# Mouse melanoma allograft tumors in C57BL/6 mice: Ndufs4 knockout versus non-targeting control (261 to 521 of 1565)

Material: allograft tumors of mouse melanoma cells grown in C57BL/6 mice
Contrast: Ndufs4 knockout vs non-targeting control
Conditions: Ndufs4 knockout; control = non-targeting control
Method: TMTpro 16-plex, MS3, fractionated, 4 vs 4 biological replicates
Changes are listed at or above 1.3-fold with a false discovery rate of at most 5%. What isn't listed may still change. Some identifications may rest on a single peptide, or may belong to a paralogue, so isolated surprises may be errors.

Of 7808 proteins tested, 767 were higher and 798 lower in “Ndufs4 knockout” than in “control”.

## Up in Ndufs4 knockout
Clybl (Citramalyl-CoA lyase, mitochondrial) [Q8R4N0]: 1.7-fold, 4/4 agree
Me3 (NADP-dependent malic enzyme, mitochondrial) [Q8BMF3]: 1.7-fold, 4/4 agree
Mlst8 (Target of rapamycin complex subunit LST8) [Q9DCJ1]: 1.7-fold, 4/4 agree
Ythdc2 (3'-5' RNA helicase YTHDC2) [B2RR83]: 1.7-fold, 4/4 agree
Dhrs1 (Dehydrogenase/reductase SDR family member 1) [Q99L04]: 1.7-fold, 4/4 agree
Cyld (Ubiquitin carboxyl-terminal hydrolase CYLD) [Q80TQ2]: 1.7-fold, 4/4 agree
Pias1 (E3 SUMO-protein ligase PIAS1) [O88907]: 1.7-fold, 4/4 agree
Mbp (Myelin basic protein) [P04370]: 1.7-fold, 4/4 agree
Recql (ATP-dependent DNA helicase Q1) [Q9Z129]: 1.7-fold, 4/4 agree
Galm (Galactose mutarotase) [Q8K157]: 1.7-fold, 4/4 agree
Wipf2 (WAS/WASL-interacting protein family member 2) [Q6PEV3]: 1.7-fold, 4/4 agree
Uqcc2 (Ubiquinol-cytochrome c reductase complex assembly factor 2) [Q9CQY6]: 1.7-fold, 4/4 agree
Pspc1 (Paraspeckle component 1) [Q8R326]: 1.7-fold, 4/4 agree
Kifc5b: 1.7-fold, 4/4 agree
Acss1 (Acetyl-coenzyme A synthetase 2-like, mitochondrial) [Q99NB1]: 1.7-fold, 4/4 agree
Dctd (Deoxycytidylate deaminase) [Q8K2D6]: 1.7-fold, 4/4 agree
Cdca7l (Cell division cycle-associated 7-like protein) [Q922M5]: 1.7-fold, 4/4 agree
Rabep1 (Rab GTPase-binding effector protein 1) [O35551]: 1.7-fold, 4/4 agree
Sirt1 (NAD-dependent protein deacetylase sirtuin-1) [Q923E4]: 1.7-fold, 4/4 agree
Herc6 (E3 ISG15--protein ligase Herc6) [F2Z461]: 1.7-fold, 4/4 agree
Zc2hc1a (Zinc finger C2HC domain-containing protein 1A) [Q8BJH1]: 1.7-fold, 4/4 agree
Tram1l1 (Translocating chain-associated membrane protein 1-like 1) [Q8QZR0]: 1.7-fold, 4/4 agree
Mrps12 (Small ribosomal subunit protein uS12m) [O35680]: 1.7-fold, 4/4 agree
Clic4 (Chloride intracellular channel protein 4) [Q9QYB1]: 1.7-fold, 4/4 agree
Pggt1b (Geranylgeranyl transferase type-1 subunit beta) [Q8BUY9]: 1.7-fold, 4/4 agree
Akap8l (A-kinase anchor protein 8-like) [Q9R0L7]: 1.7-fold, 4/4 agree
Ddah1 (N(G),N(G)-dimethylarginine dimethylaminohydrolase 1) [Q9CWS0]: 1.7-fold, 4/4 agree
Atpaf2 (ATP synthase mitochondrial F1 complex assembly factor 2) [Q91YY4]: 1.7-fold, 4/4 agree
Bbs2 (BBSome complex member BBS2) [Q9CWF6]: 1.7-fold, 4/4 agree
Hid1 (Protein HID1) [Q8R1F6]: 1.7-fold, 4/4 agree
Hmgn2 (Non-histone chromosomal protein HMG-17) [P09602]: 1.7-fold, 4/4 agree
N4bp1 (NEDD4-binding protein 1) [Q6A037]: 1.7-fold, 4/4 agree
Map1a (Microtubule-associated protein 1A) [Q9QYR6]: 1.7-fold, 4/4 agree
Lhpp (Phospholysine phosphohistidine inorganic pyrophosphate phosphatase) [Q9D7I5]: 1.7-fold, 4/4 agree
F11r (Junctional adhesion molecule A) [O88792]: 1.7-fold, 4/4 agree
Aldh18a1 (Delta-1-pyrroline-5-carboxylate synthase) [Q9Z110]: 1.7-fold, 4/4 agree
Psrc1 (Proline/serine-rich coiled-coil protein 1) [Q9D0P7]: 1.7-fold, 4/4 agree
Upp1 (Uridine phosphorylase 1) [P52624]: 1.7-fold, 4/4 agree
Acyp2 (Acylphosphatase-2) [P56375]: 1.7-fold, 4/4 agree
Pop5 (Ribonuclease P/MRP protein subunit POP5) [Q9DB28]: 1.7-fold, 4/4 agree
Orc3 (Origin recognition complex subunit 3) [Q9JK30]: 1.7-fold, 4/4 agree
Orc5 (Origin recognition complex subunit 5) [Q9WUV0]: 1.7-fold, 4/4 agree
Noa1 (Nitric oxide-associated protein 1) [Q9JJG9]: 1.7-fold, 4/4 agree
Hdac3 (Histone deacetylase 3) [O88895]: 1.7-fold, 4/4 agree
Rspry1 (RING finger and SPRY domain-containing protein 1) [Q8BVR6]: 1.6-fold, 4/4 agree
Ap5s1 (AP-5 complex subunit sigma-1) [Q9D742]: 1.6-fold, 4/4 agree
Impact (Protein IMPACT) [O55091]: 1.6-fold, 4/4 agree
Abat (4-aminobutyrate aminotransferase, mitochondrial) [P61922]: 1.6-fold, 4/4 agree
Chd9 (Chromodomain-helicase-DNA-binding protein 9) [Q8BYH8]: 1.6-fold, 4/4 agree
Scml2: 1.6-fold, 4/4 agree
Uba3 (NEDD8-activating enzyme E1 catalytic subunit) [Q8C878]: 1.6-fold, 4/4 agree
Orc6 (Origin recognition complex subunit 6) [Q9WUJ8]: 1.6-fold, 4/4 agree
Bcas3 (BCAS3 microtubule associated cell migration factor) [Q8CCN5]: 1.6-fold, 4/4 agree
Tbp (TATA-box-binding protein) [P29037]: 1.6-fold, 4/4 agree
Ccbl1: 1.6-fold, 4/4 agree
Dcps (m7GpppX diphosphatase) [Q9DAR7]: 1.6-fold, 4/4 agree
Mdc1 (Mediator of DNA damage checkpoint protein 1) [Q5PSV9]: 1.6-fold, 4/4 agree
Rusc1 (AP-4 complex accessory subunit RUSC1) [Q8BG26]: 1.6-fold, 4/4 agree
Aldh4a1 (Delta-1-pyrroline-5-carboxylate dehydrogenase, mitochondrial) [Q8CHT0]: 1.6-fold, 4/4 agree
Rrp1b (Ribosomal RNA processing protein 1 homolog B) [Q91YK2]: 1.6-fold, 4/4 agree
Lipa (Lysosomal acid lipase/cholesteryl ester hydrolase) [Q9Z0M5]: 1.6-fold, 4/4 agree
Dtd1 (D-aminoacyl-tRNA deacylase 1) [Q9DD18]: 1.6-fold, 4/4 agree
Asf1b (Histone chaperone ASF1B) [Q9DAP7]: 1.6-fold, 4/4 agree
Katnb1 (Katanin p80 WD40 repeat-containing subunit B1) [Q8BG40]: 1.6-fold, 4/4 agree
Aspa (Aspartoacylase) [Q8R3P0]: 1.6-fold, 4/4 agree
Senp7 (Sentrin-specific protease 7) [Q8BUH8]: 1.6-fold, 4/4 agree
Mtap (S-methyl-5'-thioadenosine phosphorylase) [Q9CQ65]: 1.6-fold, 4/4 agree
Sdhc (Succinate dehydrogenase cytochrome b560 subunit, mitochondrial) [Q9CZB0]: 1.6-fold, 4/4 agree
Pcca (Propionyl-CoA carboxylase alpha chain, mitochondrial) [Q91ZA3]: 1.6-fold, 4/4 agree
Ccdc102a (Coiled-coil domain-containing protein 102A) [Q3TMW1]: 1.6-fold, 4/4 agree
Rfx5 (DNA-binding protein Rfx5) [Q9JL61]: 1.6-fold, 4/4 agree
Papd5: 1.6-fold, 4/4 agree
Msra (Mitochondrial peptide methionine sulfoxide reductase) [Q9D6Y7]: 1.6-fold, 4/4 agree
Rttn (Rotatin) [Q8R4Y8]: 1.6-fold, 4/4 agree
Rbck1 (RanBP-type and C3HC4-type zinc finger-containing protein 1) [Q9WUB0]: 1.6-fold, 4/4 agree
Myl6b (Myosin light chain 6B) [Q8CI43]: 1.6-fold, 4/4 agree
Zak: 1.6-fold, 4/4 agree
Prkaca (cAMP-dependent protein kinase catalytic subunit alpha) [P05132]: 1.6-fold, 4/4 agree
Tpmt (Thiopurine S-methyltransferase) [O55060]: 1.6-fold, 4/4 agree
Dctpp1 (dCTP pyrophosphatase 1) [Q9QY93]: 1.6-fold, 4/4 agree
Cdca8 (Borealin) [Q8BHX3]: 1.6-fold, 4/4 agree
Ckap2 (Cytoskeleton-associated protein 2) [Q3V1H1]: 1.6-fold, 4/4 agree
Vamp2 (Vesicle-associated membrane protein 2) [P63044]: 1.6-fold, 4/4 agree
Hint2 (Adenosine 5'-monophosphoramidase HINT2) [Q9D0S9]: 1.6-fold, 4/4 agree
Ppcdc (Phosphopantothenoylcysteine decarboxylase) [Q8BZB2]: 1.6-fold, 4/4 agree
Taf1c (TATA box-binding protein-associated factor RNA polymerase I subunit C) [Q6PDZ2]: 1.6-fold, 4/4 agree
Trmt1 (tRNA (guanine(26)-N(2))-dimethyltransferase) [Q3TX08]: 1.6-fold, 4/4 agree
Ets1 (Protein C-ets-1) [P27577]: 1.6-fold, 4/4 agree
Nme4 (Nucleoside diphosphate kinase, mitochondrial) [Q9WV84]: 1.6-fold, 4/4 agree
Ap1g1 (AP-1 complex subunit gamma-1) [P22892]: 1.6-fold, 4/4 agree
Mdn1: 1.6-fold, 4/4 agree
Chchd6 (MICOS complex subunit Mic25) [Q91VN4]: 1.6-fold, 4/4 agree
Itgb3bp (Centromere protein R) [Q9CQ82]: 1.6-fold, 4/4 agree
Cth (Cystathionine gamma-lyase) [Q8VCN5]: 1.6-fold, 4/4 agree
Incenp (Inner centromere protein) [Q9WU62]: 1.6-fold, 4/4 agree
Wdr41 (WD repeat-containing protein 41) [Q3UDP0]: 1.6-fold, 4/4 agree
Dhx32 (Putative pre-mRNA-splicing factor ATP-dependent RNA helicase DHX32) [Q8BZS9]: 1.6-fold, 4/4 agree
Nae1 (NEDD8-activating enzyme E1 regulatory subunit) [Q8VBW6]: 1.6-fold, 4/4 agree
Phykpl (5-phosphohydroxy-L-lysine phospho-lyase) [Q8R1K4]: 1.6-fold, 4/4 agree
Cox4i1 (Cytochrome c oxidase subunit 4 isoform 1, mitochondrial) [P19783]: 1.6-fold, 4/4 agree
Pnpt1 (Polyribonucleotide nucleotidyltransferase 1, mitochondrial) [Q8K1R3]: 1.6-fold, 4/4 agree
Apex1 (DNA repair nuclease/redox regulator APEX1) [P28352]: 1.6-fold, 4/4 agree
Nacc1 (Nucleus accumbens-associated protein 1) [Q7TSZ8]: 1.6-fold, 4/4 agree
Gmpr (GMP reductase 1) [Q9DCZ1]: 1.6-fold, 4/4 agree
Tns3 (Tensin-3) [Q5SSZ5]: 1.6-fold, 4/4 agree
Letmd1 (LETM1 domain-containing protein 1) [Q924L1]: 1.6-fold, 4/4 agree
CP070: 1.6-fold, 4/4 agree
Psat1 (Phosphoserine aminotransferase) [Q99K85]: 1.6-fold, 4/4 agree
Pdk2 ([Pyruvate dehydrogenase (acetyl-transferring)] kinase isozyme 2, mitochondrial) [Q9JK42]: 1.6-fold, 4/4 agree
Msrb2 (Methionine-R-sulfoxide reductase B2, mitochondrial) [Q78J03]: 1.6-fold, 4/4 agree
Endod1 (Endonuclease domain-containing 1 protein) [Q8C522]: 1.6-fold, 4/4 agree
Dnajc28 (DnaJ homolog subfamily C member 28) [Q8VCE1]: 1.6-fold, 4/4 agree
Thumpd2 (U6 snRNA (guanine-N(2))-methyltransferase THUMPD2) [Q9CZB3]: 1.6-fold, 4/4 agree
Nktr (NK-tumor recognition protein) [P30415]: 1.6-fold, 4/4 agree
Prkd3 (Serine/threonine-protein kinase D3) [Q8K1Y2]: 1.5-fold, 4/4 agree
Wwtr1 (WW domain-containing transcription regulator protein 1) [Q9EPK5]: 1.5-fold, 4/4 agree
Ppid (Peptidyl-prolyl cis-trans isomerase D) [Q9CR16]: 1.5-fold, 4/4 agree
Bhlhb9: 1.5-fold, 4/4 agree
Fcf1 (rRNA-processing protein FCF1 homolog) [Q9CTH6]: 1.5-fold, 4/4 agree
Mettl3 (N(6)-adenosine-methyltransferase catalytic subunit METTL3) [Q8C3P7]: 1.5-fold, 4/4 agree
Prmt7 (Protein arginine N-methyltransferase 7) [Q922X9]: 1.5-fold, 4/4 agree
Nutf2 (Nuclear transport factor 2) [P61971]: 1.5-fold, 4/4 agree
Sec24d: 1.5-fold, 4/4 agree
Ctps2 (CTP synthase 2) [P70303]: 1.5-fold, 4/4 agree
Acat1 (Acetyl-CoA acetyltransferase, mitochondrial) [Q8QZT1]: 1.5-fold, 4/4 agree
Got1 (Aspartate aminotransferase, cytoplasmic) [P05201]: 1.5-fold, 4/4 agree
Cyc1 (Cytochrome c1, heme protein, mitochondrial) [Q9D0M3]: 1.5-fold, 4/4 agree
Smarcc2 (SWI/SNF complex subunit SMARCC2) [Q6PDG5]: 1.5-fold, 4/4 agree
Mtrf1 (Peptide chain release factor 1, mitochondrial) [Q8K126]: 1.5-fold, 4/4 agree
Pgm3 (Phosphoacetylglucosamine mutase) [Q9CYR6]: 1.5-fold, 4/4 agree

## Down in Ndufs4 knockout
Fgg (Fibrinogen gamma chain) [Q8VCM7]: 1.9-fold, 4/4 agree
Ncapd2 (Condensin complex subunit 1) [Q8K2Z4]: 1.9-fold, 4/4 agree
Itga5 (Integrin alpha-5) [P11688]: 1.9-fold, 4/4 agree
Mlana: 1.9-fold, 4/4 agree
Sparcl1 (SPARC-like protein 1) [P70663]: 1.9-fold, 4/4 agree
Atp6ap1 (V-type proton ATPase subunit S1) [Q9R1Q9]: 1.9-fold, 4/4 agree
Ncald (Neurocalcin-delta) [Q91X97]: 1.9-fold, 4/4 agree
Phyhd1 (Phytanoyl-CoA dioxygenase domain-containing protein 1) [Q9DB26]: 1.9-fold, 4/4 agree
Plg (Plasminogen) [P20918]: 1.9-fold, 4/4 agree
Tmem87b (Transmembrane protein 87B) [Q8BKU8]: 1.9-fold, 4/4 agree
Nes (Nestin) [Q6P5H2]: 1.9-fold, 4/4 agree
Tyms (Thymidylate synthase) [P07607]: 1.9-fold, 4/4 agree
Znf385a (Zinc finger protein 385A) [Q8VD12]: 1.9-fold, 4/4 agree
Dixdc1 (Dixin) [Q80Y83]: 1.9-fold, 4/4 agree
Lyst (Lysosomal-trafficking regulator) [P97412]: 1.9-fold, 4/4 agree
Tmed3 (Transmembrane emp24 domain-containing protein 3) [Q78IS1]: 1.9-fold, 4/4 agree
Pdlim2 (PDZ and LIM domain protein 2) [Q8R1G6]: 1.9-fold, 4/4 agree
Il6st (Interleukin-6 receptor subunit beta) [Q00560]: 1.9-fold, 4/4 agree
Adamts1 (A disintegrin and metalloproteinase with thrombospondin motifs 1) [P97857]: 1.9-fold, 4/4 agree
Specc1 (Cytospin-B) [Q5SXY1]: 1.9-fold, 4/4 agree
Plekha2 (Pleckstrin homology domain-containing family A member 2) [Q9ERS5]: 1.9-fold, 4/4 agree
Chadl (Chondroadherin-like protein) [E9Q7T7]: 1.9-fold, 4/4 agree
Cep128 (Centrosomal protein of 128 kDa) [Q8BI22]: 1.9-fold, 4/4 agree
Ces2c (Acylcarnitine hydrolase) [Q91WG0]: 1.9-fold, 4/4 agree
Il17b (Interleukin-17B) [Q9QXT6]: 1.9-fold, 4/4 agree
Apoh (Beta-2-glycoprotein 1) [Q01339]: 1.8-fold, 4/4 agree
Fxyd5 (FXYD domain-containing ion transport regulator 5) [P97808]: 1.8-fold, 4/4 agree
F10 (Coagulation factor X) [O88947]: 1.8-fold, 4/4 agree
Pde3b (cGMP-inhibited 3',5'-cyclic phosphodiesterase 3B) [Q61409]: 1.8-fold, 4/4 agree
Iqcb1 (IQ calmodulin-binding motif-containing protein 1) [Q8BP00]: 1.8-fold, 4/4 agree
Ndufv3 (NADH dehydrogenase [ubiquinone] flavoprotein 3, mitochondrial) [Q8BK30]: 1.8-fold, 4/4 agree
Cyp51a1 (Lanosterol 14-alpha demethylase) [Q8K0C4]: 1.8-fold, 4/4 agree
Prkg1 (cGMP-dependent protein kinase 1) [P0C605]: 1.8-fold, 4/4 agree
Aacs (Acetoacetyl-CoA synthetase) [Q9D2R0]: 1.8-fold, 4/4 agree
Ivns1abp (Influenza virus NS1A-binding protein homolog) [Q920Q8]: 1.8-fold, 4/4 agree
Pcolce (Procollagen C-endopeptidase enhancer 1) [Q61398]: 1.8-fold, 4/4 agree
Cnot6l (CCR4-NOT transcription complex subunit 6-like) [Q8VEG6]: 1.8-fold, 4/4 agree
Lgals8 (Galectin-8) [Q9JL15]: 1.8-fold, 4/4 agree
Anxa2 (Annexin A2) [P07356]: 1.8-fold, 4/4 agree
Epb41l1 (Band 4.1-like protein 1) [Q9Z2H5]: 1.8-fold, 4/4 agree
Nrcam (Neuronal cell adhesion molecule) [Q810U4]: 1.8-fold, 4/4 agree
Msr1 (Macrophage scavenger receptor types I and II) [P30204]: 1.8-fold, 4/4 agree
Dock11 (Dedicator of cytokinesis protein 11) [A2AF47]: 1.8-fold, 4/4 agree
Ercc6l (DNA excision repair protein ERCC-6-like) [Q8BHK9]: 1.8-fold, 4/4 agree
Gc (Vitamin D-binding protein) [P21614]: 1.8-fold, 4/4 agree
Nkap (NF-kappa-B-activating protein) [Q9D0F4]: 1.8-fold, 4/4 agree
Uckl1 (Uridine-cytidine kinase-like 1) [Q91YL3]: 1.8-fold, 4/4 agree
Lamp2 (Lysosome-associated membrane glycoprotein 2) [P17047]: 1.8-fold, 4/4 agree
Gpc1 (Glypican-1) [Q9QZF2]: 1.8-fold, 4/4 agree
Hnrnpd (Heterogeneous nuclear ribonucleoprotein D0) [Q60668]: 1.8-fold, 4/4 agree
Tor1b (Torsin-1B) [Q9ER41]: 1.8-fold, 4/4 agree
Mgat5 (Alpha-1,6-mannosylglycoprotein 6-beta-N-acetylglucosaminyltransferase A) [Q8R4G6]: 1.8-fold, 4/4 agree
Serpinf2 (Alpha-2-antiplasmin) [Q61247]: 1.8-fold, 4/4 agree
Pcdh7: 1.8-fold, 4/4 agree
Mttp (Microsomal triglyceride transfer protein large subunit) [O08601]: 1.8-fold, 4/4 agree
Ablim1 (Actin-binding LIM protein 1) [Q8K4G5]: 1.8-fold, 4/4 agree
5031439G07Rik: 1.8-fold, 4/4 agree
Sparc (SPARC) [P07214]: 1.8-fold, 4/4 agree
Arsa (Arylsulfatase A) [P50428]: 1.8-fold, 4/4 agree
Tubb1 (Tubulin beta-1 chain) [A2AQ07]: 1.8-fold, 4/4 agree
Acvr1 (Activin receptor type-1) [P37172]: 1.8-fold, 4/4 agree
Slc2a1 (Solute carrier family 2, facilitated glucose transporter member 1) [P17809]: 1.7-fold, 4/4 agree
Gstcd (Glutathione S-transferase C-terminal domain-containing protein) [Q5RL51]: 1.7-fold, 4/4 agree
Enah (Protein enabled homolog) [Q03173]: 1.7-fold, 4/4 agree
Cln8 (Protein CLN8) [Q9QUK3]: 1.7-fold, 4/4 agree
Smc4 (Structural maintenance of chromosomes protein 4) [Q8CG47]: 1.7-fold, 4/4 agree
CX038: 1.7-fold, 4/4 agree
Neu1 (Sialidase-1) [O35657]: 1.7-fold, 4/4 agree
Nek6 (Serine/threonine-protein kinase Nek6) [Q9ES70]: 1.7-fold, 4/4 agree
Myadm (Myeloid-associated differentiation marker) [O35682]: 1.7-fold, 4/4 agree
Fbxo6 (F-box only protein 6) [Q9QZN4]: 1.7-fold, 4/4 agree
Srp9 (Signal recognition particle 9 kDa protein) [P49962]: 1.7-fold, 4/4 agree
Mrs2 (Magnesium transporter MRS2 homolog, mitochondrial) [Q5NCE8]: 1.7-fold, 4/4 agree
Col16a1 (Collagen alpha-1(XVI) chain) [Q8BLX7]: 1.7-fold, 4/4 agree
Pld3 (5'-3' exonuclease PLD3) [O35405]: 1.7-fold, 4/4 agree
Fam162a (Protein FAM162A) [Q9D6U8]: 1.7-fold, 4/4 agree
Nenf (Neudesin) [Q9CQ45]: 1.7-fold, 4/4 agree
Dct (L-dopachrome tautomerase) [P29812]: 1.7-fold, 4/4 agree
Mpp1 (55 kDa erythrocyte membrane protein) [P70290]: 1.7-fold, 4/4 agree
Crmp1 (Dihydropyrimidinase-related protein 1) [P97427]: 1.7-fold, 4/4 agree
Flvcr1 (Choline/ethanolamine transporter FLVCR1) [B2RXV4]: 1.7-fold, 4/4 agree
Acy3 (N-acyl-aromatic-L-amino acid amidohydrolase (carboxylate-forming)) [Q91XE4]: 1.7-fold, 4/4 agree
Rp2 (Protein XRP2) [Q9EPK2]: 1.7-fold, 4/4 agree
Creg1 (Protein CREG1) [O88668]: 1.7-fold, 4/4 agree
Shc4 (SHC-transforming protein 4) [Q6S5L9]: 1.7-fold, 4/4 agree
Rrm1 (Ribonucleoside-diphosphate reductase large subunit) [P07742]: 1.7-fold, 4/4 agree
Mreg (Melanoregulin) [Q6NVG5]: 1.7-fold, 4/4 agree
Tvp23b (Golgi apparatus membrane protein TVP23 homolog B) [Q9D8T4]: 1.7-fold, 4/4 agree
Cpne4 (Copine-4) [Q8BLR2]: 1.7-fold, 4/4 agree
Nus1 (Dehydrodolichyl diphosphate synthase complex subunit Nus1) [Q99LJ8]: 1.7-fold, 4/4 agree
Magt1 (Dolichyl-diphosphooligosaccharide--protein glycosyltransferase subunit MAGT1) [Q9CQY5]: 1.7-fold, 4/4 agree
Hs2st1 (Heparan sulfate 2-O-sulfotransferase 1) [Q8R3H7]: 1.7-fold, 4/4 agree
Fem1c (Protein fem-1 homolog C) [Q8CEF1]: 1.7-fold, 4/4 agree
Abca2 (ATP-binding cassette sub-family A member 2) [P41234]: 1.7-fold, 4/4 agree
Cep170b (Centrosomal protein of 170 kDa protein B) [Q80U49]: 1.7-fold, 4/4 agree
Lrrc8c (Volume-regulated anion channel subunit LRRC8C) [Q8R502]: 1.7-fold, 4/4 agree
Ehhadh (Peroxisomal bifunctional enzyme) [Q9DBM2]: 1.7-fold, 4/4 agree
Fga (Fibrinogen alpha chain) [E9PV24]: 1.7-fold, 4/4 agree
Serpine1 (Plasminogen activator inhibitor 1) [P22777]: 1.7-fold, 4/4 agree
Txnip (Thioredoxin-interacting protein) [Q8BG60]: 1.7-fold, 4/4 agree
Ptprj (Receptor-type tyrosine-protein phosphatase eta) [Q64455]: 1.7-fold, 4/4 agree
Trmt12 (tRNA wybutosine-synthesizing protein 2 homolog) [Q8BG71]: 1.7-fold, 4/4 agree
Tmem165 (Putative divalent cation/proton antiporter TMEM165) [P52875]: 1.7-fold, 4/4 agree
S100a10 (Protein S100-A10) [P08207]: 1.7-fold, 4/4 agree
Daam1 (Disheveled-associated activator of morphogenesis 1) [Q8BPM0]: 1.7-fold, 4/4 agree
Cenpb (Major centromere autoantigen B) [P27790]: 1.7-fold, 4/4 agree
Tm7sf3 (Transmembrane 7 superfamily member 3) [Q9CRG1]: 1.7-fold, 4/4 agree
Bst2 (Bone marrow stromal antigen 2) [Q8R2Q8]: 1.7-fold, 4/4 agree
Ccdc14 (Coiled-coil domain-containing protein 14) [Q8K2J4]: 1.7-fold, 4/4 agree
Cdc42bpa (Serine/threonine-protein kinase MRCK alpha) [Q3UU96]: 1.7-fold, 4/4 agree
Wnk4 (Serine/threonine-protein kinase WNK4) [Q80UE6]: 1.7-fold, 4/4 agree
Snx12 (Sorting nexin-12) [O70493]: 1.7-fold, 4/4 agree
Prickle1 (Prickle-like protein 1) [Q3U5C7]: 1.7-fold, 4/4 agree
Eps8 (Epidermal growth factor receptor kinase substrate 8) [Q08509]: 1.7-fold, 4/4 agree
Rassf1 (Ras association domain-containing protein 1) [Q99MK9]: 1.7-fold, 4/4 agree
Utp14b (U3 small nucleolar RNA-associated protein 14 homolog B) [Q6EJB6]: 1.7-fold, 4/4 agree
Clta (Clathrin light chain A) [O08585]: 1.7-fold, 4/4 agree
Ccdc69 (Coiled-coil domain-containing protein 69) [Q3TCJ8]: 1.6-fold, 4/4 agree
Pyroxd1 (Pyridine nucleotide-disulfide oxidoreductase domain-containing protein 1) [Q3TMV7]: 1.6-fold, 4/4 agree
Pvr: 1.6-fold, 4/4 agree
Chmp2a (Charged multivesicular body protein 2a) [Q9DB34]: 1.6-fold, 4/4 agree
Cmtm5 (CKLF-like MARVEL transmembrane domain-containing protein 5) [Q9D6G9]: 1.6-fold, 4/4 agree
Gpr125: 1.6-fold, 4/4 agree
Cyb5a (Cytochrome b5) [P56395]: 1.6-fold, 4/4 agree
Tmcc3 (Transmembrane and coiled-coil domain protein 3) [Q8R310]: 1.6-fold, 4/4 agree
Cep290 (Centrosomal protein of 290 kDa) [Q6A078]: 1.6-fold, 4/4 agree
Fbln5 (Fibulin-5) [Q9WVH9]: 1.6-fold, 4/4 agree
F8a1 (40-kDa huntingtin-associated protein) [Q00558]: 1.6-fold, 4/4 agree
Add3 (Gamma-adducin) [Q9QYB5]: 1.6-fold, 4/4 agree
Ugdh (UDP-glucose 6-dehydrogenase) [O70475]: 1.6-fold, 4/4 agree
Slc27a6 (Long-chain fatty acid transport protein 6) [E9Q9W4]: 1.6-fold, 4/4 agree